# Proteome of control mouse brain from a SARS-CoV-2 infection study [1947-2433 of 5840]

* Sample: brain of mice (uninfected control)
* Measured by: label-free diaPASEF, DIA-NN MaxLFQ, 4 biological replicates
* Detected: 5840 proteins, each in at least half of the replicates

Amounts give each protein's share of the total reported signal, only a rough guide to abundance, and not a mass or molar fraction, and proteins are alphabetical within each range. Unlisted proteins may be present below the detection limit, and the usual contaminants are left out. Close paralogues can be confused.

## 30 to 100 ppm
gene	protein_id	name
Abcb7	Q61102	Iron-sulfur clusters transporter ABCB7, mitochondrial
Abcb9	Q9JJ59	ABC-type oligopeptide transporter ABCB9
Abcf2	Q99LE6	ATP-binding cassette sub-family F member 2
Abhd4	Q8VD66	(Lyso)-N-acylphosphatidylethanolamine lipase
Acadsb	Q9DBL1	Short/branched chain specific acyl-CoA dehydrogenase, mitochondrial
Acap2	Q6ZQK5	Arf-GAP with coiled-coil, ANK repeat and PH domain-containing protein 2
Acbd6	Q9D061	Acyl-CoA-binding domain-containing protein 6
Acsf2	Q8VCW8	Medium-chain acyl-CoA ligase ACSF2, mitochondrial
Acsl1	P41216	Long-chain-fatty-acid--CoA ligase 1
Actr10	Q9QZB7	Actin-related protein 10
Acy1	Q99JW2	Aminoacylase-1
Adam11	Q9R1V4	Disintegrin and metalloproteinase domain-containing protein 11
Adcy2	Q80TL1	Adenylate cyclase type 2
Adcy5	P84309	Adenylate cyclase type 5
Adgrl1	Q80TR1	Adhesion G protein-coupled receptor L1
Adprh	P54923	ADP-ribosylhydrolase ARH1
Adprs	Q8CG72	ADP-ribosylhydrolase ARH3
Aip	O08915	AH receptor-interacting protein
Ajm1	A2AJA9	Apical junction component 1 homolog
Akap12	Q9WTQ5	A-kinase anchor protein 12
Akap7	Q7TN79	A-kinase anchor protein 7 isoform gamma
Akt1	P31750	RAC-alpha serine/threonine-protein kinase
Akt3	Q9WUA6	RAC-gamma serine/threonine-protein kinase
Aldh18a1	Q9Z110	Delta-1-pyrroline-5-carboxylate synthase
Aldh1a1	P24549	Aldehyde dehydrogenase 1A1
Aldh1b1	Q9CZS1	Aldehyde dehydrogenase X, mitochondrial
Aldh3b1	Q80VQ0	Aldehyde dehydrogenase family 3 member B1
Amer2	Q8CCJ4	APC membrane recruitment protein 2
Anapc1	P53995	Anaphase-promoting complex subunit 1
Anp32b	Q9EST5	Acidic leucine-rich nuclear phosphoprotein 32 family member B
Apex1	P28352	DNA repair nuclease/redox regulator APEX1
Api5	O35841	Apoptosis inhibitor 5
Arc	Q9WV31	Activity-regulated cytoskeleton-associated protein
Arfip2	Q8K221	Arfaptin-2
Arglu1	Q3UL36	Arginine and glutamate-rich protein 1
Arhgef6/Arhgef7	Q8K4I3	Rho guanine nucleotide exchange factor 6
Arl15	Q8BGR6	ADP-ribosylation factor-like protein 15
Arl6ip1	Q9JKW0	ADP-ribosylation factor-like protein 6-interacting protein 1
Armt1	A6H630	Damage-control phosphatase ARMT1
Arrb1	Q8BWG8	Beta-arrestin-1
Arsa	P50428	Arylsulfatase A
Asns	Q61024	Asparagine synthetase [glutamine-hydrolyzing]
Aspa	Q8R3P0	Aspartoacylase
Atg3	Q9CPX6	Ubiquitin-like-conjugating enzyme ATG3
Atg7	Q9D906	Ubiquitin-like modifier-activating enzyme ATG7
Atp6ap2	Q9CYN9	Renin receptor
Atp6v1g1	Q9CR51	V-type proton ATPase subunit G 1
Atxn2l	Q7TQH0	Ataxin-2-like protein
Avl9	Q80U56	Late secretory pathway protein AVL9 homolog
Bax	Q07813	Apoptosis regulator BAX
Bola2	Q8BGS2	BolA-like protein 2
Brinp1	Q920P3	BMP/retinoic acid-inducible neural-specific protein 1
Brsk1	Q5RJI5	Serine/threonine-protein kinase BRSK1
Btbd8	D3YUB6	BTB/POZ domain-containing protein 8
Bub3	Q9WVA3	Mitotic checkpoint protein BUB3
Bzw1	Q9CQC6	eIF5-mimic protein 2
Ca14	Q9WVT6	Carbonic anhydrase 14
Cadps2	Q8BYR5	Calcium-dependent secretion activator 2
Camk2n1	Q6QWF9	Calcium/calmodulin-dependent protein kinase II inhibitor 1
Camkk1	Q8VBY2	Calcium/calmodulin-dependent protein kinase kinase 1
Camsap2	Q8C1B1	Calmodulin-regulated spectrin-associated protein 2
Camsap3	Q80VC9	Calmodulin-regulated spectrin-associated protein 3
Caprin1	Q60865	Caprin-1
Capza1	P47753	F-actin-capping protein subunit alpha-1
Cars1	Q9ER72	Cysteine--tRNA ligase, cytoplasmic
Cbarp	Q66L44	Voltage-dependent calcium channel beta subunit-associated regulatory protein
Ccdc124	Q9D8X2	Coiled-coil domain-containing protein 124
Ccdc136	Q3TVA9	Coiled-coil domain-containing protein 136
Ccdc177	Q3UHB8	Coiled-coil domain-containing protein 177
Ccsap	Q8QZT2	Centriole, cilia and spindle-associated protein
Ccz1	Q8C1Y8	Vacuolar fusion protein CCZ1 homolog
Cdc42bpb	Q7TT50	Serine/threonine-protein kinase MRCK beta
Cdh13	Q9WTR5	Cadherin-13
Cdkn1b	P46414	Cyclin-dependent kinase inhibitor 1B
Celf4	Q7TSY6	CUGBP Elav-like family member 4
Cep170b	Q80U49	Centrosomal protein of 170 kDa protein B
Chek1	O35280	Serine/threonine-protein kinase Chk1
Chmp2a	Q9DB34	Charged multivesicular body protein 2a
Chmp4b	Q9D8B3	Charged multivesicular body protein 4b
Chmp6	P0C0A3	Charged multivesicular body protein 6
Ckap4	Q8BMK4	Cytoskeleton-associated protein 4
Clcn6	O35454	H(+)/Cl(-) exchange transporter 6
Clec2l	P0C7M9	C-type lectin domain family 2 member L
Clip1	Q922J3	CAP-Gly domain-containing linker protein 1
Clpp	O88696	ATP-dependent Clp protease proteolytic subunit, mitochondrial
Clstn1	Q9EPL2	Calsyntenin-1
Clvs1	Q9D4C9	Clavesin-1
Cnbp	P53996	CCHC-type zinc finger nucleic acid binding protein
Cnot1	Q6ZQ08	CCR4-NOT transcription complex subunit 1
Cnpy2	Q9QXT0	Protein canopy homolog 2
Cnr1	P47746	Cannabinoid receptor 1
Coasy	Q9DBL7	Bifunctional coenzyme A synthase
Copb1	Q9JIF7	Coatomer subunit beta
Copg1	Q9QZE5	Coatomer subunit gamma-1
Cops5	O35864	COP9 signalosome complex subunit 5
Cops8	Q8VBV7	COP9 signalosome complex subunit 8
Coro7	Q9D2V7	Coronin-7
Cpne4	Q8BLR2	Copine-4
Cryl1	Q99KP3	Lambda-crystallin homolog
Csnk2a2	O54833	Casein kinase II subunit alpha'
Ctnnbl1	Q9CWL8	Beta-catenin-like protein 1
Cttnbp2	B9EJA2	Cortactin-binding protein 2
Ctu2	Q3U308	Cytoplasmic tRNA 2-thiolation protein 2
Cul1	Q9WTX6	Cullin-1
Cul4a	Q3TCH7	Cullin-4A
Cygb	Q9CX80	Cytoglobin
Cyld	Q80TQ2	Ubiquitin carboxyl-terminal hydrolase CYLD
Cyp2d22	Q9JKY7	Cytochrome P450
D430041D05Rik	A0A2R8VKG2	RIKEN cDNA D430041D05 gene
Dad1	P61804	Dolichyl-diphosphooligosaccharide--protein glycosyltransferase subunit DAD1
Dag1	Q62165	Dystroglycan 1
Dap3	Q9ER88	Small ribosomal subunit protein mS29
Dbt	P53395	Lipoamide acyltransferase component of branched-chain alpha-keto acid dehydrogenase complex, mitochondrial
Dctn6	Q9WUB4	Dynactin subunit 6
Dcun1d1	Q9QZ73	DCN1-like protein 1
Ddhd1	Q80YA3	Phospholipase DDHD1
Ddx43	D3Z6P9	RNA helicase
Denr	Q9CQJ6	Density-regulated protein
Dgkq	Q6P5E8	Diacylglycerol kinase theta
Dgkz	Q80UP3	Diacylglycerol kinase zeta
Dhodh	O35435	Dihydroorotate dehydrogenase (quinone), mitochondrial
Dmd	P11531	Dystrophin
Dnajb11	Q99KV1	DnaJ homolog subfamily B member 11
Dnajb4	Q9D832	DnaJ homolog subfamily B member 4
Doc2a	Q7TNF0	Double C2-like domain-containing protein alpha
Dpp8	Q80YA7	Dipeptidyl peptidase 8
Drg2	Q9QXB9	Developmentally-regulated GTP-binding protein 2
Dst	Q91ZU6	Dystonin
Dtd1	Q9DD18	D-aminoacyl-tRNA deacylase 1
Eea1	Q8BL66	Early endosome antigen 1
Eef1e1	Q9D1M4	Eukaryotic translation elongation factor 1 epsilon-1
Eif3g	Q9Z1D1	Eukaryotic translation initiation factor 3 subunit G
Eif3h	Q91WK2	Eukaryotic translation initiation factor 3 subunit H
Eif3j1/Eif3j2	Q3UGC7	Eukaryotic translation initiation factor 3 subunit J-A
Eif3k	Q9DBZ5	Eukaryotic translation initiation factor 3 subunit K
Eif4g3	Q80XI3	Eukaryotic translation initiation factor 4 gamma 3
Elavl3	Q60900	ELAV-like protein 3
Elavl4	Q61701	ELAV-like protein 4
Elfn2	Q68FM6	Protein phosphatase 1 regulatory subunit 29
Elp3	Q9CZX0	Elongator complex protein 3
Emc3	Q99KI3	ER membrane protein complex subunit 3
Emd	O08579	Emerin
Enah	Q03173	Protein enabled homolog
Ephb6	O08644	Ephrin type-B receptor 6
Ephx2	P34914	Bifunctional epoxide hydrolase 2
Epn3	Q91W69	Epsin-3
Erc1	Q99MI1	ELKS/Rab6-interacting/CAST family member 1
Eri3	Q8C460	ERI1 exoribonuclease 3
Etf1	Q8BWY3	Eukaryotic peptide chain release factor subunit 1
Exoc3	Q6KAR6	Exocyst complex component 3
Fah	P35505	Fumarylacetoacetase
Fahd1	Q8R0F8	Oxaloacetate tautomerase FAHD1, mitochondrial
Fam131b	Q3TY60	Protein FAM131B
Farsa	Q8C0C7	Phenylalanine--tRNA ligase alpha subunit
Fbll1	Q80WS3	RNA 2'-O-methyltransferase FBLL1
Fermt2	Q8CIB5	Fermitin family homolog 2
Fkbp8	O35465	Peptidyl-prolyl cis-trans isomerase FKBP8
Fmnl2	A2APV2	Formin-like protein 2
Fry	E9Q8I9	Protein furry homolog
Fyn	P39688	Tyrosine-protein kinase Fyn
Gabrb2	P63137	Gamma-aminobutyric acid receptor subunit beta-2
Gapvd1	Q6PAR5	GTPase-activating protein and VPS9 domain-containing protein 1
Gbe1	Q9D6Y9	1,4-alpha-glucan-branching enzyme
Gclc	P97494	Glutamate--cysteine ligase catalytic subunit
Gde1	Q9JL56	Glycerophosphodiester phosphodiesterase 1
Gfm1	Q8K0D5	Elongation factor G, mitochondrial
Gipc1	Q9Z0G0	PDZ domain-containing protein GIPC1
Gmppa	Q922H4	Mannose-1-phosphate guanylyltransferase regulatory subunit alpha
Gnai3	Q9DC51	Guanine nucleotide-binding protein G(i) subunit alpha-3
Gng4	P50153	Guanine nucleotide-binding protein G(I)/G(S)/G(O) subunit gamma-4
Gprc5b	Q923Z0	G-protein coupled receptor family C group 5 member B
Gpx1	P11352	Glutathione peroxidase 1
Grin2a	P35436	Glutamate receptor ionotropic, NMDA 2A
Grk2	Q99MK8	Beta-adrenergic receptor kinase 1
Gsr	P47791	Glutathione reductase, mitochondrial
Gstm7	Q80W21	Glutathione S-transferase Mu 7
Gstt1	Q64471	Glutathione S-transferase theta-1
Gstz1	Q9WVL0	Maleylacetoacetate isomerase
Gucy1a1	Q9ERL9	Guanylate cyclase soluble subunit alpha-1
Hax1	O35387	HCLS1-associated protein X-1
Hdhd3	Q9CYW4	Haloacid dehalogenase-like hydrolase domain-containing protein 3
Hebp1	Q9R257	Heme-binding protein 1
Hhatl	Q9D1G3	Protein-cysteine N-palmitoyltransferase HHAT-like protein
Hint2	Q9D0S9	Adenosine 5'-monophosphoramidase HINT2
Hip1r	Q9JKY5	Huntingtin-interacting protein 1-related protein
Hmgcl	P38060	Hydroxymethylglutaryl-CoA lyase, mitochondrial
Hook2	Q7TMK6	Protein Hook homolog 2
Hook3	Q8BUK6	Protein Hook homolog 3
Hsd17b12	O70503	Very-long-chain 3-oxoacyl-CoA reductase
Hsdl1	Q8BTX9	Inactive hydroxysteroid dehydrogenase-like protein 1
Hspa1l	P16627	Heat shock 70 kDa protein 1-like
Huwe1	Q7TMY8	E3 ubiquitin-protein ligase HUWE1
Ipcef1	Q5DU31	Interactor protein for cytohesin exchange factors 1
Ipo9	Q91YE6	Importin-9
Itfg1	Q99KW9	T-cell immunomodulatory protein
Itgav	P43406	Integrin alpha-V
Itm2b	O89051	Integral membrane protein 2B
Itsn1	Q9Z0R4	Intersectin-1
Itsn2	Q9Z0R6	Intersectin-2
Kalrn	A2CG49	Kalirin
Kcna4	Q61423	Potassium voltage-gated channel subfamily A member 4
Kcnb1	Q03717	Potassium voltage-gated channel subfamily B member 1
Kcnc1	P15388	Voltage-gated potassium channel KCNC1
Kcnd3	Q9Z0V1	A-type voltage-gated potassium channel KCND3
Kcnq1	P97414	Potassium voltage-gated channel subfamily KQT member 1
Khdrbs3	Q9R226	KH domain-containing, RNA-binding, signal transduction-associated protein 3
Kiaa1549	Q68FD9	UPF0606 protein KIAA1549
Kif13b	A0A286YCV9	Kinesin family member 13B
Kifap3	P70188	Kinesin-associated protein 3
Kpna4/Kpna3	O35343	Importin subunit alpha-3
L2hgdh	Q91YP0	L-2-hydroxyglutarate dehydrogenase, mitochondrial
Lamp2	P17047	Lysosome-associated membrane glycoprotein 2
Lamp5	Q9D387	Lysosome-associated membrane glycoprotein 5
Lamtor3	O88653	Ragulator complex protein LAMTOR3
Lars1	Q8BMJ2	Leucine--tRNA ligase, cytoplasmic
Letmd1	Q924L1	LETM1 domain-containing protein 1
Lin7b	O88951	Protein lin-7 homolog B
Lnpep	Q8C129	Leucyl-cystinyl aminopeptidase
Lsm4	Q9QXA5	U6 snRNA-associated Sm-like protein LSm4
Luc7l2	Q7TNC4	Putative RNA-binding protein Luc7-like 2
Lypla1	P97823	Acyl-protein thioesterase 1
Macrod2	Q3UYG8	ADP-ribose glycohydrolase MACROD2
Macroh2a2	Q8CCK0	Core histone macro-H2A.2
Man2c1	Q91W89	Alpha-mannosidase 2C1
Map7d1	A2AJI0	MAP7 domain-containing protein 1
Mark1	Q8VHJ5	Serine/threonine-protein kinase MARK1
Mark2	Q05512	Serine/threonine-protein kinase MARK2
Mark3	Q03141	MAP/microtubule affinity-regulating kinase 3
Mars1	Q68FL6	Methionine--tRNA ligase, cytoplasmic
Mcrip1	Q3UGS4	Mapk-regulated corepressor-interacting protein 1
Mcts1	Q9DB27	Malignant T-cell-amplified sequence 1
Mecr	Q9DCS3	Enoyl-[acyl-carrier-protein] reductase, mitochondrial
Mesd	Q9ERE7	LRP chaperone MESD
Mical3	Q8CJ19	[F-actin]-monooxygenase MICAL3
Mien1	Q9CQ86	Migration and invasion enhancer 1
Mmut	P16332	Methylmalonyl-CoA mutase, mitochondrial
Mogs	Q80UM7	Mannosyl-oligosaccharide glucosidase
Mpi	Q924M7	Mannose-6-phosphate isomerase
Mpp1	P70290	55 kDa erythrocyte membrane protein
Mprip	P97434	Myosin phosphatase Rho-interacting protein
Mrpl12	Q9DB15	Large ribosomal subunit protein bL12m
Mrpl58	Q8R035	Large ribosomal subunit protein mL62
Mrps22	Q9CXW2	Small ribosomal subunit protein mS22
Mrps25	Q9D125	Small ribosomal subunit protein mS25
Mrps28	Q9CY16	Small ribosomal subunit protein bS1m
Msn	P26041	Moesin
Mtch1	Q791T5	Mitochondrial carrier homolog 1
Mtfr1l	Q9CWE0	Mitochondrial fission regulator 1-like
Mthfd1l	Q3V3R1	Monofunctional C1-tetrahydrofolate synthase, mitochondrial
Mtmr9	Q9Z2D0	Myotubularin-related protein 9
Mtor	Q9JLN9	Serine/threonine-protein kinase mTOR
Mtx1	P47802	Metaxin-1
Myo1h	Q9D6A1	Unconventional myosin-Ih
Naa15	Q80UM3	N-alpha-acetyltransferase 15, NatA auxiliary subunit
Naa25	Q8BWZ3	N-alpha-acetyltransferase 25, NatB auxiliary subunit
Nagk	Q9QZ08	N-acetyl-D-glucosamine kinase
Nans	Q99J77	N-acetylneuraminate-9-phosphate synthase
Nars2	Q8BGV0	Asparaginyl-tRNA synthetase
Nck2	O55033	Cytoplasmic protein NCK2
Ncoa5	Q91W39	Nuclear receptor coactivator 5
Ndufaf1	Q9CWX2	Complex I intermediate-associated protein 30, mitochondrial
Necap2	Q9D1J1	Adaptin ear-binding coat-associated protein 2
Nfs1	Q9Z1J3	Cysteine desulfurase
Nfu1	Q9QZ23	NFU1 iron-sulfur cluster scaffold homolog, mitochondrial
Nipsnap3b	Q9CQE1	Protein NipSnap homolog 3B
Nisch	Q80TM9	Nischarin
Nit1	Q8VDK1	Deaminated glutathione amidase
Nln	Q91YP2	Neurolysin, mitochondrial
Nme3	Q9WV85	Nucleoside diphosphate kinase 3
Nomo1	Q6GQT9	BOS complex subunit NOMO1
Nploc4	P60670	Nuclear protein localization protein 4 homolog
Nt5c3a	Q9D020	Cytosolic 5'-nucleotidase 3A
Ntrk2	P15209	BDNF/NT-3 growth factors receptor
Nucb1	Q02819	Nucleobindin-1
Nudcd2	Q9CQ48	NudC domain-containing protein 2
Nudt16	Q6P3D0	U8 snoRNA-decapping enzyme
Osbp	Q3B7Z2	Oxysterol-binding protein 1
Osbpl8	B9EJ86	Oxysterol-binding protein-related protein 8
Oscp1	Q8BHW2	Protein OSCP1
Pabpn1	Q8CCS6	Polyadenylate-binding protein 2
Pacsin2	Q9WVE8	Protein kinase C and casein kinase substrate in neurons protein 2
Padi2	Q08642	Protein-arginine deiminase type-2
Pak3	Q61036	Serine/threonine-protein kinase PAK 3
Pam	P97467	Peptidyl-glycine alpha-amidating monooxygenase
Pcdh9	F8VPK8	Protocadherin 9
Pck2	Q8BH04	Phosphoenolpyruvate carboxykinase [GTP], mitochondrial
Pcyt2	Q922E4	Ethanolamine-phosphate cytidylyltransferase
Pdlim5	Q8CI51	PDZ and LIM domain protein 5
Pfdn1	Q9CWM4	Prefoldin subunit 1
Pgam5	Q8BX10	Serine/threonine-protein phosphatase PGAM5, mitochondrial
Pgm3	Q9CYR6	Phosphoacetylglucosamine mutase
Pgrmc2	Q80UU9	Membrane-associated progesterone receptor component 2
Pick1	Q62083	PRKCA-binding protein
Pik3r1	P26450	Phosphatidylinositol 3-kinase regulatory subunit alpha
Pik3r4	Q8VD65	Phosphoinositide 3-kinase regulatory subunit 4
Pithd1	Q8BWR2	PITH domain-containing protein 1
Pkp4	Q68FH0	Plakophilin-4
Plxna2	P70207	Plexin-A2
Plxna4	Q80UG2	Plexin-A4
Pmpcb	Q9CXT8	Mitochondrial-processing peptidase subunit beta
Pnpo	Q91XF0	Pyridoxine-5'-phosphate oxidase
Ppm1f	Q8CGA0	Protein phosphatase 1F
Ppp1r11	Q8K1L5	E3 ubiquitin-protein ligase PPP1R11
Ppp2r5a	Q6PD03	Serine/threonine-protein phosphatase 2A 56 kDa regulatory subunit alpha isoform
Ppp6r2	Q8R3Q2	Serine/threonine-protein phosphatase 6 regulatory subunit 2
Ppt1	O88531	Palmitoyl-protein thioesterase 1
Prkar1a	Q9DBC7	cAMP-dependent protein kinase type I-alpha regulatory subunit
Prmt5	Q8CIG8	Protein arginine N-methyltransferase 5
Prodh	Q9WU79	Proline dehydrogenase 1, mitochondrial
Prps2	Q9CS42	Ribose-phosphate pyrophosphokinase 2
Prpsap2	Q8R574	Phosphoribosyl pyrophosphate synthase-associated protein 2
Psmb7	P70195	Proteasome subunit beta type-7
Psmd9	Q9CR00	26S proteasome non-ATPase regulatory subunit 9
Psme2	P97372	Proteasome activator complex subunit 2
Ptbp1	P17225	Polypyrimidine tract-binding protein 1
Ptcd3	Q14C51	Small ribosomal subunit protein mS39
Ptpmt1	Q66GT5	Phosphatidylglycerophosphatase and protein-tyrosine phosphatase 1
Ptpn23	Q6PB44	Tyrosine-protein phosphatase non-receptor type 23
Ptpn5	P54830	Tyrosine-protein phosphatase non-receptor type 5
Ptpn9	O35239	Tyrosine-protein phosphatase non-receptor type 9
Ptpra	P18052	Receptor-type tyrosine-protein phosphatase alpha
Puf60	Q3UEB3	Poly(U)-binding-splicing factor PUF60
Qars1	Q8BML9	Glutamine--tRNA ligase
R3hdm2	Q80TM6	R3H domain-containing protein 2
Rab11fip2	G3XA57	Rab11 family-interacting protein 2
Rab11fip5	Q8R361	Rab11 family-interacting protein 5
Rab12	P35283	Ras-related protein Rab-12
Rab4b	Q91ZR1	Ras-related protein Rab-4B
Rabep1	O35551	Rab GTPase-binding effector protein 1
Rae1	Q8C570	mRNA export factor
Rangap1	P46061	Ran GTPase-activating protein 1
Rap2c	Q8BU31	Ras-related protein Rap-2c
Rasgrf2	P70392	Ras-specific guanine nucleotide-releasing factor 2
Rbm14	Q8C2Q3	RNA-binding protein 14
Rbm25	B2RY56	RNA-binding protein 25
Rbp1	Q00915	Retinol-binding protein 1
Rcan1	Q9JHG6	Calcipressin-1
Rdx	P26043	Radixin
Rftn2	Q8CHX7	Raftlin-2
Rgs17	Q9QZB0	Regulator of G-protein signaling 17
Rims2	Q9EQZ7	Regulating synaptic membrane exocytosis protein 2
Riox1	Q9JJF3	Ribosomal oxygenase 1
Rnf14	Q9JI90	E3 ubiquitin-protein ligase RNF14
Rnf214	Q8BFU3	RING finger protein 214
Rnmt	Q9D0L8	mRNA cap guanine-N(7) methyltransferase
RO60	O08848	RNA-binding protein Ro60
Rpl13a	P19253	Large ribosomal subunit protein uL13
Rpl35a	O55142	Large ribosomal subunit protein eL33
Rpl37a	P61514	Large ribosomal subunit protein eL43
Rpn2	Q9DBG6	Dolichyl-diphosphooligosaccharide--protein glycosyltransferase subunit 2
Rprd1b	Q9CSU0	Regulation of nuclear pre-mRNA domain-containing protein 1B
Rps17	P63276	Small ribosomal subunit protein eS17
Rptor	Q8K4Q0	Regulatory-associated protein of mTOR
Rragc	Q99K70	Ras-related GTP-binding protein C
Rundc3a	O08576	RUN domain-containing protein 3A
Ruvbl1	P60122	RuvB-like 1
Ruvbl2	Q9WTM5	RuvB-like 2
S100a1	P56565	Protein S100-A1
S100a13	P97352	Protein S100-A13
S100a6	P14069	Protein S100-A6
Sap18	O55128	Histone deacetylase complex subunit SAP18
Sar1a	P36536	Small COPII coat GTPase SAR1A
Sarnp	Q9D1J3	SAP domain-containing ribonucleoprotein
Sart3	Q9JLI8	Spliceosome associated factor 3, U4/U6 recycling protein
Scarb2	O35114	Lysosome membrane protein 2
Scfd1	Q8BRF7	Sec1 family domain-containing protein 1
Scg2	Q03517	Secretogranin-2
Scg5	P12961	Neuroendocrine protein 7B2
Scn1a	A2APX8	Sodium channel protein type 1 subunit alpha
Scoc	Q78YZ6	Short coiled-coil protein
Scrn3	Q3TMH2	Secernin-3
Sec24b	Q80ZX0	Sec24 related gene family, member B (S. cerevisiae)
Sema7a	Q9QUR8	Semaphorin-7A
Serpina1a/Serpina1c	P07758	Alpha-1-antitrypsin 1-1
Serpina1d	Q00897	Alpha-1-antitrypsin 1-4
Setd7	Q8VHL1	Histone-lysine N-methyltransferase SETD7
Sf3a1	Q8K4Z5	Splicing factor 3A subunit 1
Sf3b3	Q921M3	Splicing factor 3B subunit 3
Sh3gl3	Q62421	Endophilin-A3
Shisa6	Q3UH99	Protein shisa-6
Shroom2	A2ALU4	Protein Shroom2
Slc23a2	Q9EPR4	Solute carrier family 23 member 2
Slc25a10	Q9QZD8	Mitochondrial dicarboxylate carrier
Slc25a24	Q8BMD8	Mitochondrial adenyl nucleotide antiporter SLC25A24
Slc27a1	Q60714	Long-chain fatty acid transport protein 1
Slc7a8	Q9QXW9	Large neutral amino acids transporter small subunit 2
Slc9a1	Q61165	Sodium/hydrogen exchanger 1
Smarcc2	Q6PDG5	SWI/SNF complex subunit SMARCC2
Sms	P97355	Spermine synthase
Smu1	Q3UKJ7	WD40 repeat-containing protein SMU1
Smurf1	Q9CUN6	E3 ubiquitin-protein ligase SMURF1
Snap23	O09044	Synaptosomal-associated protein 23
Snap29	Q9ERB0	Synaptosomal-associated protein 29
Snrpd3	P62320	Small nuclear ribonucleoprotein Sm D3
Snrpe	P62305	Small nuclear ribonucleoprotein E
Snta1	Q61234	Alpha-1-syntrophin
Snx27	Q3UHD6	Sorting nexin-27
Snx5	Q9D8U8	Sorting nexin-5
Snx6	Q6P8X1	Sorting nexin-6
Spire1	Q52KF3	Protein spire homolog 1
Spred1	Q924S8	Sprouty-related, EVH1 domain-containing protein 1
Src	P05480	Proto-oncogene tyrosine-protein kinase Src
Srp68	Q8BMA6	Signal recognition particle subunit SRP68
Srsf6	Q3TWW8	Serine/arginine-rich splicing factor 6
Ssbp1	Q9CYR0	Single-stranded DNA-binding protein, mitochondrial
Ssr4	Q62186	Translocon-associated protein subunit delta
Ssrp1	Q08943	FACT complex subunit SSRP1
Stat3	P42227	Signal transducer and activator of transcription 3
Stk24	Q99KH8	Serine/threonine-protein kinase 24
Stmn3	O70166	Stathmin-3
Stt3a	P46978	Dolichyl-diphosphooligosaccharide--protein glycosyltransferase subunit STT3A
Stx2	Q00262	Syntaxin-2
Stx6	Q9JKK1	Syntaxin-6
Stx7	O70439	Syntaxin-7
Stxbp6	Q8R3T5	Syntaxin-binding protein 6
Sumo2/Sumo3	P61957	Small ubiquitin-related modifier 2
Suox	Q8R086	Sulfite oxidase, mitochondrial
Svop	Q8BFT9	Synaptic vesicle 2-related protein
Syn3	Q8JZP2	Synapsin-3
Syne1	Q6ZWR6	Nesprin-1
Syt12	Q920N7	Synaptotagmin-12
Taco1	Q8K0Z7	Translational activator of cytochrome c oxidase 1
Tamm41	Q3TUH1	Phosphatidate cytidylyltransferase, mitochondrial
Tanc2	A2A690	Protein TANC2
Taok2	Q6ZQ29	Serine/threonine-protein kinase TAO2
Tars1	Q9D0R2	Threonine--tRNA ligase 1, cytoplasmic
Tbc1d17	Q8BYH7	TBC1 domain family member 17
Tbc1d23	Q8K0F1	TBC1 domain family member 23
Tbca	P48428	Tubulin-specific chaperone A
Tcerg1	Q8CGF7	Transcription elongation regulator 1
Tcp11l1	Q8BTG3	T-complex protein 11-like protein 1
Tecpr1	Q80VP0	Tectonin beta-propeller repeat-containing protein 1
Tfam	P40630	Transcription factor A, mitochondrial
Tfrc	Q62351	Transferrin receptor protein 1
Thrap3	Q569Z6	Thyroid hormone receptor-associated protein 3
Timm8a1	Q9WVA2	Mitochondrial import inner membrane translocase subunit Tim8 A
Tjp2	Q9Z0U1	Tight junction protein 2
Tma7	Q8K003	Translation machinery-associated protein 7
Tmco1	Q921L3	Calcium load-activated calcium channel
Tmed4	Q8R1V4	Transmembrane emp24 domain-containing protein 4
Tmed7	D3YZZ5	Transmembrane p24 trafficking protein 7
Tmem121b	Q99MX7	Transmembrane protein 121B
Tmem33	Q9CR67	Transmembrane protein 33
Tnpo2	Q99LG2	Transportin-2
Tomm40	Q9QYA2	Mitochondrial import receptor subunit TOM40 homolog
Tomm40l	Q9CZR3	Mitochondrial import receptor subunit TOM40B
Tpm4	Q6IRU2	Tropomyosin alpha-4 chain
Tpp1	O89023	Tripeptidyl-peptidase 1
Tppp3	Q9CRB6	Tubulin polymerization-promoting protein family member 3
Trim32	Q8CH72	E3 ubiquitin-protein ligase TRIM32
Trio	Q0KL02	Triple functional domain protein
Trmt112	Q9DCG9	Multifunctional methyltransferase subunit TRM112-like protein
Trnt1	Q8K1J6	CCA tRNA nucleotidyltransferase 1, mitochondrial
Trp53i11	Q4QQM4	Tumor protein p53-inducible protein 11
Ttl	P38585	Tubulin--tyrosine ligase
Ttll12	Q3UDE2	Tubulin--tyrosine ligase-like protein 12
Ttyh3	Q6P5F7	Protein tweety homolog 3
Uba3	Q8C878	NEDD8-activating enzyme E1 catalytic subunit
Ube2k	P61087	Ubiquitin-conjugating enzyme E2 K
Ube2z	Q3UE37	Ubiquitin-conjugating enzyme E2 Z
Ube3a	O08759	Ubiquitin-protein ligase E3A
Ubxn2b	Q0KL01	UBX domain-containing protein 2B
Ufm1	P61961	Ubiquitin-fold modifier 1
Upf1	Q9EPU0	Regulator of nonsense transcripts 1
Urod	P70697	Uroporphyrinogen decarboxylase
Uros	P51163	Uroporphyrinogen-III synthase
Uso1	Q9Z1Z0	General vesicular transport factor p115
Usp4	P35123	Ubiquitin carboxyl-terminal hydrolase 4
Vac14	Q80WQ2	Protein VAC14 homolog
Vav3	Q9R0C8	Guanine nucleotide exchange factor VAV3
Vgf	Q0VGU4	Neurosecretory protein VGF
Vps13c	Q8BX70	Intermembrane lipid transfer protein VPS13C
Vps33b	P59016	Vacuolar protein sorting-associated protein 33B
Vps36	Q91XD6	Vacuolar protein-sorting-associated protein 36
Vps53	Q8CCB4	Vacuolar protein sorting-associated protein 53 homolog
Vti1a	O89116	Vesicle transport through interaction with t-SNAREs homolog 1A
Washc5	Q8C2E7	WASH complex subunit 5
Wasl	Q91YD9	Actin nucleation-promoting factor WASL
Wdfy3	Q6VNB8	WD repeat and FYVE domain-containing protein 3
Wdr45b	Q9CR39	WD repeat domain phosphoinositide-interacting protein 3
Wdr47	Q8CGF6	WD repeat-containing protein 47
Wdr77	Q99J09	Methylosome protein WDR77
Wipf3	P0C7L0	WAS/WASL-interacting protein family member 3
Wnk2	Q3UH66	Serine/threonine-protein kinase WNK2
Zdhhc5	Q8VDZ4	Palmitoyltransferase ZDHHC5
Zfr	O88532	Zinc finger RNA-binding protein
Zfr2	E9Q5M4	Zinc finger RNA binding protein 2